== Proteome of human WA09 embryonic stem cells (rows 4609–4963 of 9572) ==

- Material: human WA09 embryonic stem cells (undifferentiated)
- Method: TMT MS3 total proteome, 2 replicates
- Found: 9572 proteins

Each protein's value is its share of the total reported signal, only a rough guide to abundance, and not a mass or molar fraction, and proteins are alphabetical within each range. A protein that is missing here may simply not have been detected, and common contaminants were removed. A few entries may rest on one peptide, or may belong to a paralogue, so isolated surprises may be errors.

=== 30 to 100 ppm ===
gene_name	name
ABHD11	sn-1-specific diacylglycerol lipase ABHD11
ABHD12	Lysophosphatidylserine lipase ABHD12
ABL1	Tyrosine-protein kinase ABL1
ACSF3	Malonate--CoA ligase ACSF3, mitochondrial
ACTR3B	Actin-related protein 3B
AGAP3	Arf-GAP with GTPase, ANK repeat and PH domain-containing protein 3
ANGEL2	Protein angel homolog 2
ANKRD52	Serine/threonine-protein phosphatase 6 regulatory ankyrin repeat subunit C
ANOS1	Anosmin-1
AP1S1	AP-1 complex subunit sigma-1A
AP4E1	AP-4 complex subunit epsilon-1
ARAP3	Arf-GAP with Rho-GAP domain, ANK repeat and PH domain-containing protein 3
ARB2A	Cotranscriptional regulator ARB2A
ARFGEF3	Brefeldin A-inhibited guanine nucleotide-exchange protein 3
ARIH2	E3 ubiquitin-protein ligase ARIH2
ARSA	Arylsulfatase A
ASAP1	Arf-GAP with SH3 domain, ANK repeat and PH domain-containing protein 1
ASRGL1	Isoaspartyl peptidase/L-asparaginase
ATF2	Cyclic AMP-dependent transcription factor ATF-2
ATG4C	Cysteine protease ATG4C
ATP6AP1	V-type proton ATPase subunit S1
AVEN	Cell death regulator Aven
AVL9	Late secretory pathway protein AVL9 homolog
BAX	Apoptosis regulator BAX
BAZ2B	Bromodomain adjacent to zinc finger domain protein 2B
BCAM	Basal cell adhesion molecule
BCL7C	B-cell CLL/lymphoma 7 protein family member C
BCL9L	B-cell CLL/lymphoma 9-like protein
BPGM	Bisphosphoglycerate mutase
BRAP	BRCA1-associated protein
BRMS1L	Breast cancer metastasis-suppressor 1-like protein
BRPF1	Peregrin
C11orf54	Ester hydrolase C11orf54
C18orf32	UPF0729 protein C18orf32
C1orf198	Uncharacterized protein C1orf198
C1orf52	UPF0690 protein C1orf52
CALCOCO1	Calcium-binding and coiled-coil domain-containing protein 1
CALCOCO2	Calcium-binding and coiled-coil domain-containing protein 2
CAMK1D	Calcium/calmodulin-dependent protein kinase type 1D
CAMLG	Guided entry of tail-anchored proteins factor CAMLG
CAVIN1	Caveolae-associated protein 1
CBLL1	E3 ubiquitin-protein ligase Hakai
CBR4	3-oxoacyl-[acyl-carrier-protein] reductase
CCDC191	Coiled-coil domain-containing protein 191
CCDC22	Coiled-coil domain-containing protein 22
CCDC59	Thyroid transcription factor 1-associated protein 26
CCDC85C	Coiled-coil domain-containing protein 85C
CD151	CD151 antigen
CD47	Leukocyte surface antigen CD47
CD74	HLA class II histocompatibility antigen gamma chain
CD99L2	CD99 antigen-like protein 2
CDC26	Anaphase-promoting complex subunit CDC26
CDC34	Ubiquitin-conjugating enzyme E2 R1
CDC42EP4	Cdc42 effector protein 4
CDS2	Phosphatidate cytidylyltransferase 2
CERS2	Ceramide synthase 2
CFAP36	Cilia- and flagella-associated protein 36
CHD5	Chromodomain-helicase-DNA-binding protein 5
CHM	Rab proteins geranylgeranyltransferase component A 1
CMC4	Cx9C motif-containing protein 4
CNNM3	Metal transporter CNNM3
CNNM4	Metal transporter CNNM4
CNOT8	CCR4-NOT transcription complex subunit 8
COA3	Cytochrome c oxidase assembly factor 3 homolog, mitochondrial
COA6	Cytochrome c oxidase assembly factor 6 homolog
COQ9	Ubiquinone biosynthesis protein COQ9, mitochondrial
COX15	Heme A synthase COX15
COX17	Cytochrome c oxidase copper chaperone
CPNE8	Copine-8
CRBN	Protein cereblon
CREB5	Cyclic AMP-responsive element-binding protein 5
CTSB	Cathepsin B
CTSL	Procathepsin L
CUSTOS	Protein CUSTOS
CUTC	Copper homeostasis protein cutC homolog
CYB5R4	Cytochrome b5 reductase 4
DAB2IP	Disabled homolog 2-interacting protein
DAD1	Dolichyl-diphosphooligosaccharide--protein glycosyltransferase subunit DAD1
DCP2	m7GpppN-mRNA hydrolase
DDX19A	ATP-dependent RNA helicase DDX19A
DDX28	Probable ATP-dependent RNA helicase DDX28
DENND2B	DENN domain-containing protein 2B
DHODH	Dihydroorotate dehydrogenase (quinone), mitochondrial
DHX32	Putative pre-mRNA-splicing factor ATP-dependent RNA helicase DHX32
DMAC2	Distal membrane-arm assembly complex protein 2
DNAAF2	Protein kintoun
DNAJB14	DnaJ homolog subfamily B member 14
DNPH1	5-hydroxymethyl-dUMP N-hydrolase
DOP1B	Protein DOP1B
DPY19L3	Protein C-mannosyl-transferase DPY19L3
DROSHA	Ribonuclease 3
DUS2	tRNA-dihydrouridine(20) synthase [NAD(P)+]-like
EIF4EBP1	Eukaryotic translation initiation factor 4E-binding protein 1
ENPP4	Bis(5'-adenosyl)-triphosphatase ENPP4
FAM120B	Constitutive coactivator of peroxisome proliferator-activated receptor gamma
FANCG	Fanconi anemia group G protein
FIG4	Polyphosphoinositide phosphatase
FKBP11	Peptidyl-prolyl cis-trans isomerase FKBP11
FN3K	Fructosamine-3-kinase
FRMD4A	FERM domain-containing protein 4A
FSIP2	Fibrous sheath-interacting protein 2
FUNDC2	FUN14 domain-containing protein 2
GALK1	Galactokinase
GATB	Glutamyl-tRNA(Gln) amidotransferase subunit B, mitochondrial
GLIPR2	Golgi-associated plant pathogenesis-related protein 1
GMEB1	Glucocorticoid modulatory element-binding protein 1
GRAMD1C	Protein Aster-C
GSK3B	Glycogen synthase kinase-3 beta
GTF2A2	Transcription initiation factor IIA subunit 2
GTF2H2	General transcription factor IIH subunit 2
GYG1	Glycogenin-1
HAUS8	HAUS augmin-like complex subunit 8
HERC1	Probable E3 ubiquitin-protein ligase HERC1
HERPUD1	Homocysteine-responsive endoplasmic reticulum-resident ubiquitin-like domain member 1 protein
HINT3	Adenosine 5'-monophosphoramidase HINT3
HIRIP3	HIRA-interacting protein 3
HMGXB4	HMG domain-containing protein 4
HS1BP3	HCLS1-binding protein 3
HSD17B7	3-keto-steroid reductase/17-beta-hydroxysteroid dehydrogenase 7
HSF1	Heat shock factor protein 1
ICE1	Little elongation complex subunit 1
ICE2	Little elongation complex subunit 2
IDH3G	Isocitrate dehydrogenase [NAD] subunit gamma, mitochondrial
IGSF10	Immunoglobulin superfamily member 10
IGSF3	Immunoglobulin superfamily member 3
IL1RAP	Interleukin-1 receptor accessory protein
INO80	Chromatin-remodeling ATPase INO80
INTS15	Integrator complex subunit 15
INTS5	Integrator complex subunit 5
IQGAP3	Ras GTPase-activating-like protein IQGAP3
ISCA2	Iron-sulfur cluster assembly 2 homolog, mitochondrial
ITGA1	Integrin alpha-1
ITPR3	Inositol 1,4,5-trisphosphate-gated calcium channel ITPR3
JMJD6	Bifunctional arginine demethylase and lysyl-hydroxylase JMJD6
JMY	Junction-mediating and -regulatory protein
KAT6A	Histone acetyltransferase KAT6A
KCTD3	BTB/POZ domain-containing protein KCTD3
KDM4A	Lysine-specific demethylase 4A
KDM5A	Lysine-specific demethylase 5A
KDSR	3-ketodihydrosphingosine reductase
KEAP1	Kelch-like ECH-associated protein 1
KIF7	Kinesin-like protein KIF7
KMT2D	Histone-lysine N-methyltransferase 2D
KNL1	Outer kinetochore KNL1 complex subunit KNL1
KRT7	Keratin, type II cytoskeletal 7
KTI12	Protein KTI12 homolog
KYAT1	Kynurenine--oxoglutarate transaminase 1
L2HGDH	L-2-hydroxyglutarate dehydrogenase, mitochondrial
L3MBTL3	Lethal(3)malignant brain tumor-like protein 3
LAD1	Ladinin-1
LANCL2	LanC-like protein 2
LCOR	Ligand-dependent corepressor
LEF1	Lymphoid enhancer-binding factor 1
LMAN2L	VIP36-like protein
LONP2	Lon protease homolog 2, peroxisomal
LRIF1	Ligand-dependent nuclear receptor-interacting factor 1
LRRC20	Leucine-rich repeat-containing protein 20
LRRC8A	Volume-regulated anion channel subunit LRRC8A
LSAMP	Limbic system-associated membrane protein
LYRM2	LYR motif-containing protein 2
LZTS2	Leucine zipper putative tumor suppressor 2
MALT1	Mucosa-associated lymphoid tissue lymphoma translocation protein 1
MAP3K2	Mitogen-activated protein kinase kinase kinase 2
MAP4K5	Mitogen-activated protein kinase kinase kinase kinase 5
MAP6	Microtubule-associated protein 6
MAPK7	Mitogen-activated protein kinase 7
MAPK9	Mitogen-activated protein kinase 9
MARCHF5	E3 ubiquitin-protein ligase MARCHF5
MBD4	Methyl-CpG-binding domain protein 4
MED10	Mediator of RNA polymerase II transcription subunit 10
MED23	Mediator of RNA polymerase II transcription subunit 23
MED28	Mediator of RNA polymerase II transcription subunit 28
METTL9	Protein-L-histidine N-pros-methyltransferase
Mgu	Uroporphyrinogen-III synthase
MICU2	Calcium uptake protein 2, mitochondrial
MIF	Macrophage migration inhibitory factor
MMRN1	Multimerin-1
MOCS3	Adenylyltransferase and sulfurtransferase MOCS3
MRPL13	Large ribosomal subunit protein uL13m
MRPL14	Large ribosomal subunit protein uL14m
MRPL22	Large ribosomal subunit protein uL22m
MRPL35	Large ribosomal subunit protein bL35m
MRPS34	Small ribosomal subunit protein mS34
MSL1	Male-specific lethal 1 homolog
MT-ATP6	ATP synthase F(0) complex subunit a
MTERF3	Transcription termination factor 3, mitochondrial
MTMR12	Myotubularin-related protein 12
MTMR14	Phosphatidylinositol-3,5-bisphosphate 3-phosphatase MTMR14
MVB12B	Multivesicular body subunit 12B
MYBL1	Myb-related protein A
MYD88	Myeloid differentiation primary response protein MyD88
MYL9	Myosin regulatory light polypeptide 9
MYO1E	Unconventional myosin-Ie
NAA30	N-alpha-acetyltransferase 30
NARF	Nuclear prelamin A recognition factor
NDE1	Nuclear distribution protein nudE homolog 1
NDUFB5	NADH dehydrogenase [ubiquinone] 1 beta subcomplex subunit 5, mitochondrial
NECAP1	Adaptin ear-binding coat-associated protein 1
NEXN	Nexilin
NFASC	Neurofascin
NFRKB	Nuclear factor related to kappa-B-binding protein
NIBAN1	Protein Niban 1
NOP10	H/ACA ribonucleoprotein complex subunit 3
NTMT1	N-terminal Xaa-Pro-Lys N-methyltransferase 1
NUDCD2	NudC domain-containing protein 2
NUDT16L1	Tudor-interacting repair regulator protein
OTUD7B	OTU domain-containing protein 7B
PARS2	Probable proline--tRNA ligase, mitochondrial
PATL1	Protein PAT1 homolog 1
PAX7	Paired box protein Pax-7
PCDHGB7	Protocadherin gamma-B7
PCYOX1L	Prenylcysteine oxidase 1-like
PDXK	Pyridoxal kinase
PEX11B	Peroxisomal membrane protein 11B
PEX5	Peroxisomal targeting signal 1 receptor
PIH1D1	PIH1 domain-containing protein 1
PIKFYVE	1-phosphatidylinositol 3-phosphate 5-kinase
PIP4P1	Type 1 phosphatidylinositol 4,5-bisphosphate 4-phosphatase
PLEKHG3	Pleckstrin homology domain-containing family G member 3
PLEKHO1	Pleckstrin homology domain-containing family O member 1
PLPP6	Polyisoprenoid diphosphate/phosphate phosphohydrolase PLPP6
PMEL	Melanocyte protein PMEL
PMM1	Phosphomannomutase 1
PNPLA8	Calcium-independent phospholipase A2-gamma
PPM1H	Protein phosphatase 1H
PPP6R1	Serine/threonine-protein phosphatase 6 regulatory subunit 1
PRKAG2	5'-AMP-activated protein kinase subunit gamma-2
PRKD2	Serine/threonine-protein kinase D2
PRMT9	Protein arginine N-methyltransferase 9
PRPF40B	Pre-mRNA-processing factor 40 homolog B
PRTFDC1	Phosphoribosyltransferase domain-containing protein 1
PSMC3IP	Homologous-pairing protein 2 homolog
PSMG3	Proteasome assembly chaperone 3
PTCD1	Pentatricopeptide repeat-containing protein 1, mitochondrial
PTPN9	Tyrosine-protein phosphatase non-receptor type 9
PUS3	tRNA pseudouridine(38/39) synthase
PXK	PX domain-containing protein kinase-like protein
QSOX2	Sulfhydryl oxidase 2
QTRT1	Queuine tRNA-ribosyltransferase catalytic subunit 1
RAB39B	Ras-related protein Rab-39B
RAB4A	Ras-related protein Rab-4A
RABL2B	Rab-like protein 2B
RAD23A	UV excision repair protein RAD23 homolog A
RAP2A	Ras-related protein Rap-2a
RAP2B	Ras-related protein Rap-2b
RARS2	Probable arginine--tRNA ligase, mitochondrial
REEP4	Receptor expression-enhancing protein 4
RELA	Transcription factor p65
RETSAT	All-trans-retinol 13,14-reductase
RFX4	Transcription factor RFX4
RHOA	Transforming protein RhoA
RNF11	RING finger protein 11
RNF126	E3 ubiquitin-protein ligase RNF126
RNF5	E3 ubiquitin-protein ligase RNF5
RPAP1	RNA polymerase II-associated protein 1
RPP38	Ribonuclease P protein subunit p38
RPUSD3	Mitochondrial mRNA pseudouridine synthase RPUSD3
RRAGB	Ras-related GTP-binding protein B
RRAS	Ras-related protein R-Ras
RTKN	Rhotekin
SARM1	NAD(+) hydrolase SARM1
SCAMP2	Secretory carrier-associated membrane protein 2
SENP1	Sentrin-specific protease 1
SEPHS2	Selenide, water dikinase 2
SESTD1	SEC14 domain and spectrin repeat-containing protein 1
SFT2D3	Vesicle transport protein SFT2C
SHARPIN	Sharpin
SIK3	Serine/threonine-protein kinase SIK3
SIRT5	NAD-dependent protein deacylase sirtuin-5, mitochondrial
SLAIN2	SLAIN motif-containing protein 2
SLC12A6	Solute carrier family 12 member 6
SLC25A15	Mitochondrial ornithine transporter 1
SLC25A23	Mitochondrial adenyl nucleotide antiporter SLC25A23
SLC25A4	ADP/ATP translocase 1
SLC38A10	Solute carrier family 38 member 10
SLC39A7	Zinc transporter SLC39A7
SLC44A1	Choline transporter-like protein 1
SLC5A6	Sodium-dependent multivitamin transporter
SLC7A1	High affinity cationic amino acid transporter 1
SLU7	Pre-mRNA-splicing factor SLU7
SMCR8	Guanine nucleotide exchange protein SMCR8
SNUPN	Snurportin-1
SOAT1	Sterol O-acyltransferase 1
SPATA7	Spermatogenesis-associated protein 7
SPICE1	Spindle and centriole-associated protein 1
STIM2	Stromal interaction molecule 2
STK10	Serine/threonine-protein kinase 10
STON2	Stonin-2
STX12	Syntaxin-12
STXBP6	Syntaxin-binding protein 6
SURF4	Surfeit locus protein 4
SYNGR2	Synaptogyrin-2
TAB1	TGF-beta-activated kinase 1 and MAP3K7-binding protein 1
TAOK2	Serine/threonine-protein kinase TAO2
TBC1D17	TBC1 domain family member 17
TBC1D8B	TBC1 domain family member 8B
TBCC	Tubulin-specific chaperone C
TBCK	TBC domain-containing protein kinase-like protein
TCF3	Transcription factor E2-alpha
TFAP4	Transcription factor AP-4
TGS1	Trimethylguanosine synthase
THADA	tRNA (32-2'-O)-methyltransferase regulator THADA
THNSL1	Threonine synthase-like 1
TIMM10	Mitochondrial import inner membrane translocase subunit Tim10
TIMM8A	Mitochondrial import inner membrane translocase subunit Tim8 A
TMED5	Transmembrane emp24 domain-containing protein 5
TMEM131	Transmembrane protein 131
TMEM68	DGAT1/2-independent enzyme synthesizing storage lipids
TMSB4X	Thymosin beta-4
TOM1	Target of Myb1 membrane trafficking protein
TOM1L1	TOM1-like protein 1
TOR1A	Torsin-1A
TPD52	Tumor protein D52
TRAF6	TNF receptor-associated factor 6
TRAPPC1	Trafficking protein particle complex subunit 1
TRIM32	E3 ubiquitin-protein ligase TRIM32
TRUB1	Pseudouridylate synthase TRUB1
TTC17	Tetratricopeptide repeat protein 17
TTC21B	Tetratricopeptide repeat protein 21B
TTC3	E3 ubiquitin-protein ligase TTC3
TUBGCP6	Gamma-tubulin complex component 6
TUSC3	Dolichyl-diphosphooligosaccharide--protein glycosyltransferase subunit TUSC3
UBAP1	Ubiquitin-associated protein 1
UBE2J2	Ubiquitin-conjugating enzyme E2 J2
UBE2R2	Ubiquitin-conjugating enzyme E2 R2
UBN1	Ubinuclein-1
UQCRH	Cytochrome b-c1 complex subunit 6, mitochondrial
UQCRQ	Cytochrome b-c1 complex subunit 8
URI1	Unconventional prefoldin RPB5 interactor 1
UXS1	UDP-glucuronic acid decarboxylase 1
VKORC1	Vitamin K epoxide reductase complex subunit 1
VLDLR	Very low-density lipoprotein receptor
VPS37B	Vacuolar protein sorting-associated protein 37B
WDFY3	WD repeat and FYVE domain-containing protein 3
WDR45	WD repeat domain phosphoinositide-interacting protein 4
WDR91	WD repeat-containing protein 91
WRAP53	Telomerase Cajal body protein 1
WWOX	WW domain-containing oxidoreductase
XIAP	E3 ubiquitin-protein ligase XIAP
XPA	DNA repair protein complementing XP-A cells
XPR1	Solute carrier family 53 member 1
ZDHHC17	Palmitoyltransferase ZDHHC17
ZEB2	Zinc finger E-box-binding homeobox 2
ZFAND6	AN1-type zinc finger protein 6
ZFHX4	Zinc finger homeobox protein 4
ZFYVE1	Zinc finger FYVE domain-containing protein 1
ZNF330	Zinc finger protein 330
ZNF362	Zinc finger protein 362
ZNF460	Zinc finger protein 460
ZNF483	Zinc finger protein 483
ZNF668	Zinc finger protein 668
ZNF808	Zinc finger protein 808
ZNHIT3	Zinc finger HIT domain-containing protein 3
ZNHIT6	Box C/D snoRNA protein 1
ZRSR2	U2 small nuclear ribonucleoprotein auxiliary factor 35 kDa subunit-related protein 2